**I79_020974 – Serine protease HTRA1 in Cricetulus griseus**

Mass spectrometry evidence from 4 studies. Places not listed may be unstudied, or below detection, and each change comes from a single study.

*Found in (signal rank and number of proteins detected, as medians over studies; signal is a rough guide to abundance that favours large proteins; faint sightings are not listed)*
• CHO-K1 cells: rank 1400 of 5500 (1 study)
• CHO-K1GS cells: rank 3100 of 4700 (1 study)

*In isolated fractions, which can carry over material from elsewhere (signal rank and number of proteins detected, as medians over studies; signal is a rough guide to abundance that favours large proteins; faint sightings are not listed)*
• CHO-K1 cells, extracellular vesicles: rank 17 of 280 (1 study)
• CHO cells, culture medium: rank 40 of 1400 (1 study)

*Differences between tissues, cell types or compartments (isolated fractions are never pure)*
• small extracellular vesicles vs microvesicles, logarithmic phase — Cricetulus griseus CHO-K1 cells — quantified only in EV log phase (n=2)
• small extracellular vesicles vs microvesicles, late death phase — Cricetulus griseus CHO-K1 cells — quantified only in EV late death (n=2)